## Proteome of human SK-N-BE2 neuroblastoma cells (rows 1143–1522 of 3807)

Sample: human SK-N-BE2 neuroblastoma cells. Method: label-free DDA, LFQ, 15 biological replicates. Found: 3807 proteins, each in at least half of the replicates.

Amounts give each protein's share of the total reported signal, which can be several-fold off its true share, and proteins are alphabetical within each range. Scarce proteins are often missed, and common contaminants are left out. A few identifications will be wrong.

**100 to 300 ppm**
* Alpha-adducin (ADD1)
* AH receptor-interacting protein (AIP)
* GTP:AMP phosphotransferase AK3, mitochondrial (AK3)
* Aldehyde dehydrogenase X, mitochondrial (ALDH1B1)
* Mitochondrial 10-formyltetrahydrofolate dehydrogenase (ALDH1L2)
* AP-1 complex subunit beta-1 (AP1B1)
* ADP-ribosylation factor 4 (ARF4)
* ADP-ribosylation factor 5 (ARF5)
* Actin related protein 2/3 complex subunit 1A (ARPC1A)
* Actin-related protein 2/3 complex subunit 4 (ARPC4)
* ATP synthase peripheral stalk subunit F6, mitochondrial (ATP5PF)
* BRCA2 and CDKN1A-interacting protein (BCCIP)
* Bleomycin hydrolase (BLMH)
* Chromodomain-helicase-DNA-binding protein 8 (CHD8)
* Protein CMSS1 (CMSS1)
* CCR4-NOT transcription complex subunit 3 (CNOT3)
* Cytochrome c oxidase subunit 7A2, mitochondrial (COX7A2)
* Copine-1 (CPNE1)
* Cleavage and polyadenylation specificity factor subunit 3 (CPSF3)
* Catenin alpha-1 (CTNNA1)
* Beta-catenin-like protein 1 (CTNNBL1)
* Cathepsin B (CTSB)
* Cullin-1 (CUL1)
* Protein CutA (CUTA)
* Cytochrome b5 type B (CYB5B)
* Aspartate--tRNA ligase, mitochondrial (DARS2)
* L-xylulose reductase (DCXR)
* Aromatic-L-amino-acid decarboxylase (DDC)
* ATP-dependent RNA helicase DDX19A (DDX19A)
* DNA (cytosine-5)-methyltransferase 3A (DNMT3A)
* Dipeptidyl peptidase 3 (DPP3)
* Eukaryotic translation elongation factor 1 epsilon-1 (EEF1E1)
* Translation initiation factor eIF2B subunit gamma (EIF2B3)
* Zinc phosphodiesterase ELAC protein 2 (ELAC2)
* ELAV-like protein 2 (ELAVL2)
* Elongin-C (ELOC)
* Extended synaptotagmin-1 (ESYT1)
* Protein FAM107B (FAM107B)
* Constitutive coactivator of PPAR-gamma-like protein 1 (FAM120A)
* Four and a half LIM domains protein 1 (FHL1)
* Fibronectin type III and SPRY domain-containing protein 1 (FSD1)
* Glia maturation factor beta (GMFB)
* Glucosamine-6-phosphate deaminase 1 (GNPDA1)
* Gephyrin (GPHN)
* Glutathione S-transferase Mu 2 (GSTM2)
* Histidine--tRNA ligase, cytoplasmic (HARS1)
* Histidine--tRNA ligase, mitochondrial (HARS2)
* Histone acetyltransferase type B catalytic subunit (HAT1)
* 2-hydroxyacyl-CoA lyase 2 (ILVBL)
* Inositol-3-phosphate synthase 1 (ISYNA1)
* Kinesin-like protein KIF2A (KIF2A)
* Glutathione S-transferase LANCL1 (LANCL1)
* U6 snRNA-associated Sm-like protein LSm2 (LSM2)
* U6 snRNA-associated Sm-like protein LSm3 (LSM3)
* U6 snRNA-associated Sm-like protein LSm8 (LSM8)
* Mesencephalic astrocyte-derived neurotrophic factor (MANF)
* Methyl-CpG-binding domain protein 3 (MBD3)
* Microfibrillar-associated protein 1 (MFAP1)
* Large ribosomal subunit protein uL13m (MRPL13)
* Small ribosomal subunit protein mS27 (MRPS27)
* Bifunctional methylenetetrahydrofolate dehydrogenase/cyclohydrolase, mitochondrial (MTHFD2)
* Matrix-remodeling-associated protein 7 (MXRA7)
* MYG1 exonuclease (MYG1)
* NADH dehydrogenase [ubiquinone] 1 alpha subcomplex subunit 5 (NDUFA5)
* NADH dehydrogenase [ubiquinone] 1 beta subcomplex subunit 10 (NDUFB10)
* NADH dehydrogenase [ubiquinone] flavoprotein 1, mitochondrial (NDUFV1)
* Nuclear factor 1 B-type (NFIB)
* Nucleolar protein 11 (NOL11)
* Nuclear pore complex protein Nup153 (NUP153)
* Nuclear pore complex protein Nup50 (NUP50)
* Serine/threonine-protein kinase OSR1 (OXSR1)
* Phosphoenolpyruvate carboxykinase [GTP], mitochondrial (PCK2)
* Peptidyl-prolyl cis-trans isomerase NIMA-interacting 1 (PIN1)
* Phosphomevalonate kinase (PMVK)
* DNA-directed RNA polymerase II subunit RPB1 (POLR2A)
* DNA-directed RNA polymerases I, II, and III subunit RPABC3 (POLR2H)
* Serine/threonine-protein phosphatase PP1-beta catalytic subunit (PPP1CB)
* U4/U6 small nuclear ribonucleoprotein Prp3 (PRPF3)
* Pentatricopeptide repeat-containing protein 1, mitochondrial (PTCD1)
* Pyrroline-5-carboxylate reductase 2 (PYCR2)
* Glutamine--tRNA ligase (QARS1)
* Reticulocalbin-1 (RCN1)
* Ribosomal oxygenase 2 (RIOX2)
* Aminopeptidase B (RNPEP)
* Reticulon-1 (RTN1)
* Phosphatidylinositol-3-phosphatase SAC1 (SACM1L)
* Protein transport protein Sec31A (SEC31A)
* Sorting nexin-2 (SNX2)
* Superoxide dismutase [Mn], mitochondrial (SOD2)
* Signal recognition particle receptor subunit alpha (SRPRA)
* Signal recognition particle receptor subunit beta (SRPRB)
* Cohesin subunit SA-2 (STAG2)
* Succinate--CoA ligase [ADP/GDP-forming] subunit alpha, mitochondrial (SUCLG1)
* Symplekin (SYMPK)
* Tubulin-specific chaperone E (TBCE)
* Telomeric repeat-binding factor 2-interacting protein 1 (TERF2IP)
* Transcription factor A, mitochondrial (TFAM)
* Protein TFG (TFG)
* Tuftelin-interacting protein 11 (TFIP11)
* Mitochondrial import receptor subunit TOM34 (TOMM34)
* NEDD8-conjugating enzyme Ubc12 (UBE2M)
* Ubiquitin carboxyl-terminal hydrolase 14 (USP14)
* Probable U3 small nucleolar RNA-associated protein 11 (UTP11)
* U3 small nucleolar RNA-associated protein 4 homolog (UTP4)
* Prefoldin subunit 3 (VBP1)
* Vacuolar protein sorting-associated protein 26B (VPS26B)
* WD repeat-containing protein 75 (WDR75)
* WD repeat-containing protein 82 (WDR82)
* Protein Wiz (WIZ)
* YTH domain-containing family protein 2 (YTHDF2)

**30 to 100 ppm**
* Alanyl-tRNA editing protein Aarsd1 (AARSD1)
* ATP-binding cassette sub-family F member 2 (ABCF2)
* Palmitoyl-protein thioesterase ABHD10, mitochondrial (ABHD10)
* Acyl-coenzyme A thioesterase 2, mitochondrial (ACOT2/ACOT1)
* Actin-related protein 3 (ACTR3)
* Acylglycerol kinase, mitochondrial (AGK)
* Alkyldihydroxyacetonephosphate synthase, peroxisomal (AGPS)
* Aminoacyl tRNA synthase complex-interacting multifunctional protein 2 (AIMP2)
* CD166 antigen (ALCAM)
* AP-1 complex subunit gamma-1 (AP1G1)
* AP-2 complex subunit mu (AP2M1)
* AP-3 complex subunit beta-2 (AP3B2)
* AP-3 complex subunit delta-1 (AP3D1)
* Arginine and glutamate-rich protein 1 (ARGLU1)
* AT-rich interactive domain-containing protein 1A (ARID1A)
* AT-rich interactive domain-containing protein 2 (ARID2)
* Beta-arrestin-1 (ARRB1)
* Atlastin-3 (ATL3)
* ATP synthase F(1) complex subunit delta, mitochondrial (ATP5F1D)
* V-type proton ATPase subunit E 1 (ATP6V1E1)
* Transcriptional regulator ATRX (ATRX)
* Ataxin-10 (ATXN10)
* Bromodomain adjacent to zinc finger domain protein 1A (BAZ1A)
* Pre-mRNA-splicing factor SPF27 (BCAS2)
* BH3-interacting domain death agonist (BID)
* Ribosome biogenesis protein BMS1 homolog (BMS1)
* BolA-like protein 2 (BOLA2)
* Bromodomain-containing protein 2 (BRD2)
* Basigin (BSG)
* Bystin (BYSL)
* eIF5-mimic protein 2 (BZW1)
* Voltage-dependent calcium channel subunit alpha-2/delta-1 (CACNA2D1)
* Calpain small subunit 1 (CAPNS1)
* F-actin-capping protein subunit alpha-2 (CAPZA2)
* Protein CDV3 homolog (CDV3)
* Centrosomal protein of 44 kDa (CEP44)
* Cilia- and flagella-associated protein 20 (CFAP20)
* Protein cholesin (CHLSN)
* Anamorsin (CIAPIN1)
* CLIP-associating protein 1 (CLASP1)
* ATP-dependent Clp protease proteolytic subunit, mitochondrial (CLPP)
* UMP-CMP kinase (CMPK1)
* Cytosolic non-specific dipeptidase (CNDP2)
* Canopy FGF signaling regulator 2 (CNPY2)
* Procollagen galactosyltransferase 1 (COLGALT1)
* COP9 signalosome complex subunit 4 (COPS4)
* COP9 signalosome complex subunit 5 (COPS5)
* COP9 signalosome complex subunit 7b (COPS7B)
* Coatomer subunit zeta-1 (COPZ1)
* Serine/threonine-protein phosphatase CPPED1 (CPPED1)
* Cleavage and polyadenylation specificity factor subunit 4 (CPSF4)
* Crooked neck-like protein 1 (CRNKL1)
* Quinone oxidoreductase (CRYZ)
* Catenin beta-1 (CTNNB1)
* Cullin-3 (CUL3)
* Cytoglobin (CYGB)
* DDB1- and CUL4-associated factor 7 (DCAF7)
* dCTP pyrophosphatase 1 (DCTPP1)
* Putative hydrolase DDAH2 (DDAH2)
* DNA fragmentation factor subunit alpha (DFFA)
* ATP-dependent RNA helicase DHX30 (DHX30)
* Dimethyladenosine transferase (DIMT1)
* DnaJ homolog subfamily A member 2 (DNAJA2)
* DnaJ homolog subfamily B member 11 (DNAJB11)
* Dolichol-phosphate mannosyltransferase subunit 1 (DPM1)
* Dystonin (DST)
* D-aminoacyl-tRNA deacylase 1 (DTD1)
* Cytoplasmic dynein 1 light intermediate chain 2 (DYNC1LI2)
* Dynein light chain roadblock-type 1 (DYNLRB1)
* Enoyl-CoA delta isomerase 1, mitochondrial (ECI1)
* Eukaryotic translation initiation factor 1A, X-chromosomal (EIF1AX)
* Translation initiation factor eIF2B subunit alpha (EIF2B1)
* Translation initiation factor eIF2B subunit delta (EIF2B4)
* Elongin-B (ELOB)
* Emerin (EMD)
* Alpha-endosulfine (ENSA)
* Endoplasmic reticulum resident protein 44 (ERP44)
* ESF1 homolog (ESF1)
* Exosome complex component RRP4 (EXOSC2)
* Exosome complex component RRP42 (EXOSC7)
* FAS-associated factor 1 (FAF1)
* Protein FAM98B (FAM98B)
* RNA 2'-O-methyltransferase FBLL1 (FBLL1)
* Pre-mRNA 3'-end-processing factor FIP1 (FIP1L1)
* Peptidyl-prolyl cis-trans isomerase FKBP1A (FKBP1A)
* Peptidyl-prolyl cis-trans isomerase FKBP2 (FKBP2)
* Peptidyl-prolyl cis-trans isomerase FKBP8 (FKBP8)
* Alpha-ketoglutarate-dependent dioxygenase FTO (FTO)
* Glucose-6-phosphate 1-dehydrogenase (G6PD)
* H/ACA ribonucleoprotein complex subunit 1 (GAR1)
* Transcriptional repressor p66-alpha (GATAD2A)
* Glutaryl-CoA dehydrogenase, mitochondrial (GCDH)
* Ganglioside-induced differentiation-associated protein 1 (GDAP1)
* Glutamine--fructose-6-phosphate aminotransferase [isomerizing] 1 (GFPT1)
* Gamma-glutamylcyclotransferase (GGCT)
* Cytokine-like nuclear factor N-PAC (GLYR1)
* Guanine nucleotide-binding protein G(q) subunit alpha (GNAQ)
* COP9 signalosome complex subunit 1 (GPS1)
* Growth factor receptor-bound protein 2 (GRB2)
* General transcription factor 3C polypeptide 1 (GTF3C1)
* GTP-binding protein 1 (GTPBP1)
* Histone H1.4 (H1-4)
* Lymphoid-specific helicase (HELLS)
* 3-hydroxyisobutyryl-CoA hydrolase, mitochondrial (HIBCH)
* Adenosine 5'-monophosphoramidase HINT2 (HINT2)
* Hydroxymethylglutaryl-CoA synthase, cytoplasmic (HMGCS1)
* Hippocalcin-like protein 1 (HPCAL1/HPCA)
* 4-hydroxyphenylpyruvate dioxygenase-like protein (HPDL)
* Estradiol 17-beta-dehydrogenase 11 (HSD17B11)
* Very-long-chain 3-oxoacyl-CoA reductase (HSD17B12)
* Heat shock 70 kDa protein 12A (HSPA12A)
* Isocitrate dehydrogenase [NAD] subunit alpha, mitochondrial (IDH3A)
* Isocitrate dehydrogenase [NAD] subunit beta, mitochondrial (IDH3B)
* Interferon regulatory factor 2-binding protein 2 (IRF2BP2)
* Integrin beta-1 (ITGB1)
* Jupiter microtubule associated homolog 2 (JPT2)
* Importin subunit alpha-7 (KPNA6)
* GTPase KRas (KRAS)
* Kynurenine--oxoglutarate transaminase 3 (KYAT3)
* Lysosome-associated membrane glycoprotein 1 (LAMP1)
* La-related protein 7 (LARP7)
* LIM and SH3 domain protein 1 (LASP1)
* L-lactate dehydrogenase A chain (LDHA)
* Protein ERGIC-53 (LMAN1)
* Endoplasmic reticulum junction formation protein lunapark (LNPK)
* U6 snRNA-associated Sm-like protein LSm4 (LSM4)
* U6 snRNA-associated Sm-like protein LSm6 (LSM6)
* Putative RNA-binding protein Luc7-like 1 (LUC7L)
* Mitogen-activated protein kinase kinase kinase kinase 4 (MAP4K4)
* Mitogen-activated protein kinase 1 (MAPK1)
* Cell surface glycoprotein MUC18 (MCAM)
* Mini-chromosome maintenance complex-binding protein (MCMBP)
* Multiple myeloma tumor-associated protein 2 (MMTAG2)
* Large ribosomal subunit protein uL1m (MRPL1)
* Large ribosomal subunit protein uL3m (MRPL3)
* Large ribosomal subunit protein mL37 (MRPL37)
* Large ribosomal subunit protein mL44 (MRPL44)
* Large ribosomal subunit protein mL45 (MRPL45)
* Small ribosomal subunit protein mS31 (MRPS31)
* Small ribosomal subunit protein uS9m (MRPS9)
* Monofunctional C1-tetrahydrofolate synthase, mitochondrial (MTHFD1L)
* N-alpha-acetyltransferase 10 (NAA10)
* NEDD8-activating enzyme E1 regulatory subunit (NAE1)
* N-acetylneuraminate-9-phosphate synthase (NANS)
* Alpha-soluble NSF attachment protein (NAPA)
* Nuclear cap-binding protein subunit 1 (NCBP1)
* Nuclear receptor coactivator 7 (NCOA7)
* NADH dehydrogenase [ubiquinone] 1 alpha subcomplex subunit 13 (NDUFA13)
* NADH dehydrogenase [ubiquinone] 1 alpha subcomplex subunit 6 (NDUFA6)
* NADH dehydrogenase [ubiquinone] 1 alpha subcomplex subunit 8 (NDUFA8)
* NADH dehydrogenase [ubiquinone] 1 alpha subcomplex subunit 9, mitochondrial (NDUFA9)
* NADH dehydrogenase [ubiquinone] 1 alpha subcomplex assembly factor 4 (NDUFAF4)
* NADH dehydrogenase [ubiquinone] 1 beta subcomplex subunit 9 (NDUFB9)
* NADH dehydrogenase [ubiquinone] flavoprotein 2, mitochondrial (NDUFV2)
* Neudesin (NENF)
* Neuroguidin (NGDN)
* Nucleolar protein 6 (NOL6)
* Nucleolar protein 16 (NOP16)
* Nucleoplasmin-3 (NPM3)
* Cancer-related nucleoside-triphosphatase (NTPCR)
* Nuclear ubiquitous casein and cyclin-dependent kinase substrate 1 (NUCKS1)
* Diphosphoinositol polyphosphate phosphohydrolase 3-beta (NUDT11)
* Nuclear pore complex protein Nup107 (NUP107)
* Nuclear pore complex protein Nup214 (NUP214)
* Nucleoporin NUP35 (NUP35)
* Nucleoporin p54 (NUP54)
* Nuclear pore glycoprotein p62 (NUP62)
* OCIA domain-containing protein 1 (OCIAD1)
* Succinyl-CoA:3-ketoacid coenzyme A transferase 1, mitochondrial (OXCT1)
* Polyadenylate-binding protein-interacting protein 1 (PAIP1)
* Bifunctional 3'-phosphoadenosine 5'-phosphosulfate synthase 1 (PAPSS1)
* PEST proteolytic signal-containing nuclear protein (PCNP)
* Proline-, glutamic acid- and leucine-rich protein 1 (PELP1)
* Xaa-Pro dipeptidase (PEPD)
* 6-phosphogluconolactonase (PGLS)
* Polyhomeotic-like protein 2 (PHC2)
* Phospholipase A-2-activating protein (PLAA)
* 1-phosphatidylinositol 4,5-bisphosphate phosphodiesterase gamma-1 (PLCG1)
* DNA-directed RNA polymerases I, II, and III subunit RPABC1 (POLR2E)
* Protein phosphatase 1 regulatory subunit 7 (PPP1R7)
* Serine/threonine-protein phosphatase 5 (PPP5C)
* Polyglutamine-binding protein 1 (PQBP1)
* Interferon-inducible double-stranded RNA-dependent protein kinase activator A (PRKRA)
* Serine/threonine-protein kinase PRP4 homolog (PRP4K)
* Protein PRRC2A (PRRC2A)
* Small ribosomal subunit protein mS39 (PTCD3)
* Prostaglandin E synthase 2 (PTGES2)
* Tyrosine-protein phosphatase non-receptor type 11 (PTPN11)
* Peptidyl-tRNA hydrolase 2, mitochondrial (PTRH2)
* Periodic tryptophan protein 2 homolog (PWP2)
* Ras-related protein Rab-14 (RAB14)
* UV excision repair protein RAD23 homolog A (RAD23A)
* mRNA export factor RAE1 (RAE1)
* RNA binding protein fox-1 homolog 2 (RBFOX2)
* RNA-binding protein 10 (RBM10)
* RNA-binding protein 12 (RBM12)
* RNA-binding protein 28 (RBM28)
* RNA-binding protein 34 (RBM34)
* RNA 3'-terminal phosphate cyclase-like protein (RCL1)
* Retinol dehydrogenase 11 (RDH11)
* Oligoribonuclease, mitochondrial (REXO2)
* Replication factor C subunit 3 (RFC3)
* Ribosomal oxygenase 1 (RIOX1)
* E3 ubiquitin-protein ligase RING2 (RNF2)
* Ribonuclease inhibitor (RNH1)
* Regulation of nuclear pre-mRNA domain-containing protein 1B (RPRD1B)
* Small ribosomal subunit protein uS14 (RPS29)
* Sorting and assembly machinery component 50 homolog (SAMM50)
* NAD(+) hydrolase SARM1 (SARM1)
* Secretory carrier-associated membrane protein 3 (SCAMP3)
* Lysosome membrane protein 2 (SCARB2)
* Stearoyl-CoA desaturase (SCD)
* Protein transport protein Sec23A (SEC23A)
* Protein transport protein Sec24C (SEC24C)
* Protein transport protein Sec24D (SEC24D)
* Neuronal-specific septin-3 (SEPTIN3)
* Splicing factor 3B subunit 6 (SF3B6)
* Sphingosine-1-phosphate lyase 1 (SGPL1)
* Tricarboxylate transport protein, mitochondrial (SLC25A1)
* Spermine synthase (SMS)
* U1 small nuclear ribonucleoprotein C (SNRPC)
* Sorting nexin-1 (SNX1)
* Sorting nexin-18 (SNX18)
* Sorting nexin-3 (SNX3)
* Sorting nexin-5 (SNX5)
* Signal peptidase complex subunit 2 (SPCS2)
* Spectrin beta chain, non-erythrocytic 2 (SPTBN2)
* Sorcin (SRI)
* SRSF protein kinase 1 (SRPK1)
* Translocon-associated protein subunit alpha (SSR1)
* Translocon-associated protein subunit delta (SSR4)
* Succinate--CoA ligase [ADP-forming] subunit beta, mitochondrial (SUCLA2)
* Transcription elongation factor SPT6 (SUPT6H)
* Surfeit locus protein 6 (SURF6)
* Nesprin-2 (SYNE2)
* Transgelin-3 (TAGLN3)
* Transcription elongation factor A protein 1 (TCEA1)
* Testis-expressed protein 10 (TEX10)
* Transcription factor AP-2-beta (TFAP2B)
* THO complex subunit 5 (THOC5)
* Thy-1 membrane glycoprotein (THY1)
* Mitochondrial import inner membrane translocase subunit Tim13 (TIMM13)
* Thymosin beta-15A (TMSB15A/TMSB15B)
* Thioredoxin-related transmembrane protein 4 (TMX4)
* TP53-binding protein 1 (TP53BP1)
* Quinone oxidoreductase PIG3 (TP53I3)
* Tropomyosin beta chain (TPM2)
* Targeting protein for Xklp2 (TPX2)
* Tubulin alpha-1B chain (TUBA1B)
* Tubulin beta-4A chain (TUBB4A)
* Tubulin beta-6 chain (TUBB6)
* Thioredoxin-like protein 1 (TXNL1)
* NEDD8-activating enzyme E1 catalytic subunit (UBA3)
* Ubiquitin-conjugating enzyme E2 D3 (UBE2D3/UBE2D2)
* Ubiquitin-conjugating enzyme E2 variant 1 (UBE2V1)
* E3 ubiquitin-protein ligase UBR4 (UBR4)
* UBX domain-containing protein 1 (UBXN1)
* UBX domain-containing protein 7 (UBXN7)
* Cytochrome b-c1 complex subunit 7 (UQCRB)
* Cytochrome b-c1 complex subunit Rieske, mitochondrial (UQCRFS1/UQCRFS1P1)
* Ubiquitin carboxyl-terminal hydrolase 10 (USP10)
* U3 small nucleolar RNA-associated protein 14 homolog A (UTP14A)
* Something about silencing protein 10 (UTP3)
* Vacuolar protein sorting-associated protein 26A (VPS26A)
* Serine/threonine-protein kinase VRK1 (VRK1)
* WD repeat-containing protein 18 (WDR18)
* WD repeat-containing protein 46 (WDR46)
* Pre-mRNA-splicing factor SYF1 (XAB2)
* Xaa-Pro aminopeptidase 1 (XPNPEP1)
* Zinc finger protein 462 (ZNF462)